Title: Chicoric acid

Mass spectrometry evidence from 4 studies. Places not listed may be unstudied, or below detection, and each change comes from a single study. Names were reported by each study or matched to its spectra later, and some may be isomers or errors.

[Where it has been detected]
plant tissue (Begonia cucullata): 1 study
plant tissue (Clematis chinensis): 1 study
leaf (Lactuca sativa): 1 study
fruit (Prunus armeniaca): 1 study
several tissues (Pterocarpus macrocarpus): 1 study
mixed tissues (Sagittaria trifolia): 1 study
feces (microbial community with Ursus thibetanus): 1 study